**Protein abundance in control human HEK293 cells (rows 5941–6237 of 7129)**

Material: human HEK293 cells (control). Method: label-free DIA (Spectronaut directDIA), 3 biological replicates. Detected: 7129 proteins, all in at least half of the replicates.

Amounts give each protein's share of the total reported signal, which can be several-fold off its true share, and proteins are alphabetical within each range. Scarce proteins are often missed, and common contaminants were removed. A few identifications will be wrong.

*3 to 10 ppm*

ABHD17B
ACAD8
ACOX3
ACTR8
ADAT3
ADNP2
AEN
AFAP1L2
AGAP1
AGAP3
AGO1
AHNAK2
AKAP10
ALG14
AMOTL1
ANKRD13A
ANKRD27
ANKRD54
APIP
APOBEC3F
ARFGEF3
ARHGAP29
ARMC8
ASRGL1
ATF6
ATG13
ATG2B
ATM
ATP7B
B3GALNT2
B4GALT1
BAP1
BBX
BCAP29
BCKDHB
BLOC1S6
BSCL2
BTBD2
BTRC
C1orf50
C2orf69
CAPN7
CCNB2
CCP110
CDC42SE2
CDK17
CELSR2
CEP135
CEP350
CEP41
CHKA
CHN1
CHST14
CLMN
CLSPN
COG3
COMMD7
COX10
CREB5
CRTC3
CTIF
CTTNBP2NL
CTU1
CWF19L2
CXCL16
DAB2
DCAF11
DCBLD1
DCTN5
DCUN1D3
DDX59
DGAT1
DSN1
DUSP14
E2F6
EDARADD
EDRF1
EEF1AKMT4/EEF1AKMT4-ECE2
EEPD1
EIF1AD
EIF2AK1
ESCO2
ETNK1
EXPH5
EXTL2
EYA3
F8A1
FAM120C
FAM3A
FAM76B
FANCG
FASTKD3
FBXO38
FIGNL1
FIRRM
FLRT3
FN1
FPGS
FUT8
GAB1
GATA3
GATA4
GATAD1
GCHFR
GDE1
GLCE
GNE
GPAT3
GPNMB
GTF2H1
GTF2H2/GTF2H2C
HDAC6
HEATR5B
HIGD1A
HMCES
HMGN5
HOMER2
HPDL
HSPB1
ICOSLG
IFT74
IKBKB
IL10RB
IL1RAP
ING1
INTS6L
IP6K1
IPO13
ITPKC
JADE1
JAG1
JCAD
JMY
KANK1
KHDC4
KIF3B
KLRG2
KYAT1
LATS1
LIMCH1
LLGL2
LPIN1
LRP6
LSM11
LXN
MAGI3
MAN2B2
MBP
MCRS1
MED28
MLKL
MPV17L2
MSANTD7
MTCL1
MTG2
MTIF3
MTMR12
MTMR2
MTMR3
MTSS2
MTURN
MVK
NARF
NCOA4
NEBL
NFAT5
NFIA
NFKB1
NFKB2
NLRX1
NMU
NOS1AP
NPRL3
NQO2
NR3C1
NUB1
NUDT12
OSBPL1A
OSBPL2
PBX1
PCNX3
PHF12
PI4KB
PIBF1
PIGQ
PIK3CB
PIMREG
PIR
PNPLA2
PNPLA8
PPM1E
PPP1R13B
PPP1R35
PRDM10
PTPRJ
PTPRM
PXDN
QPRT
R3HDM1
RAB3B
RAB43
RABEPK
RABGAP1L
RAD51
RAD51C
RASSF8
RB1
RB1CC1
RBPMS2
RBSN
RECQL4
REL
RICTOR
RLIM
RNF123
RPL26L1
RPUSD2
RSPRY1
RTTN
RUFY2
SAPCD2
SENP8
SETDB1
SHC1
SIPA1L1
SIRT6
SIX4
SLC1A1
SLC20A2
SLC25A32
SLC2A3
SLC35F2
SLC38A7
SLC6A9
SMG6
SMPD1
SMYD3
SORL1
SPAG1
SPIRE1
SRR
STING1
STX2
SUV39H1
SYTL4
TAF1
TANGO6
TBC1D22A
TBC1D2B
TCEA2
TEAD3
TEX2
TFE3
TIAM1
TICRR
TM7SF2
TMEM248
TMT1B
TNFRSF21
TNRC6B
TOPORS
TPRG1L
TRAF3IP1
TRAF6
TRAM2
TRAPPC2L
TRIO
TSC1
TSC2
TTC14
TTC7B
TTI2
TUBE1
TUBGCP6
TYK2
UACA
UBAP1
UBN2
UBR1
UNC13B
USP20
USP25
VEZT
VIPAS39
WWOX
XPA
XRCC3
XYLT2
YPEL5
ZC2HC1A
ZFP36L2
ZHX2
ZMYND11
ZNF227
ZNF48
ZNF580
ZNF644